Hordeum vulgare Predicted protein (LOC123445656)

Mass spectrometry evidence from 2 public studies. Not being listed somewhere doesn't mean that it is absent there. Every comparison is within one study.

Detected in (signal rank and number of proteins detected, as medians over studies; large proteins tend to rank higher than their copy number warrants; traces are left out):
  shoot — no. 320 of 1800 (1 study)
  root — no. 460 of 1900 (1 study)
  root tip — no. 1200 of 3900 (1 study)

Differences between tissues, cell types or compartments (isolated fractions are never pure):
  shoot vs root, untreated [Hordeum vulgare]: 1.6x higher (n=3)